CRTAP – Cartilage-associated protein, Gallus gallus [Q6JHU5]

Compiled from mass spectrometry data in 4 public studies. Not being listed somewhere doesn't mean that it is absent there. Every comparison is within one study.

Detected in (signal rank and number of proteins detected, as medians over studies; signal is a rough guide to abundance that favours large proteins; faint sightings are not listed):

- chondrogenic micromass culture | no. 1400 of 5900 (1 study)
- embryonic fibroblasts | no. 1100 of 2300 (1 study)
- midbrain | no. 2900 of 5800 (1 study)

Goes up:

- day 15 vs day 1 of chondrogenic culture [chondrogenic micromass cultures from chicken embryonic limb bud chondroprogenitor cells]: 1.6x (n=3)

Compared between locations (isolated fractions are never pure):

- migrasomes (collagen) vs cell body [Gallus gallus embryo cells]: 3.5x higher (n=3)
- migrasomes (trypsin) vs cell body [Gallus gallus embryo cells]: 3.2x higher (n=2)